Title: 1,5-anhydro-D-fructose reductase (AKR1E2), Sus scrofa

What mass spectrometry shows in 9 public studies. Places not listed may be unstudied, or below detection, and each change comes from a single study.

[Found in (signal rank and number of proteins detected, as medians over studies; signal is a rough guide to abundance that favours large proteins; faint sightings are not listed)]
  jejunum  no. 270 of 3500 (1 study)
  jejunum  no. 340 of 1300 (1 study)
  liver  no. 510 of 1500 (1 study)
  stomach pylorus  no. 740 of 3000 (1 study)
  kidney  no. 830 of 3300 (1 study)
  ileum  no. 880 of 3300 (1 study)
  duodenum  no. 1200 of 3500 (1 study)
  jejunum (Sus scrofa domesticus with Porcine epidemic diarrhea virus)  no. 810 of 1300 (1 study)
  liver  no. 1500 of 3700 (2 studies, 610 to 2300)
  pancreatic ductal organoids  no. 2700 of 8300 (1 study)
  WSL cells  no. 2100 of 3000 (1 study)
  pancreas  no. 3200 of 6900 (1 study)

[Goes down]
  jejunum of 7-day-old piglets; PEDV infection vs uninfected control: 4.2× (n=7)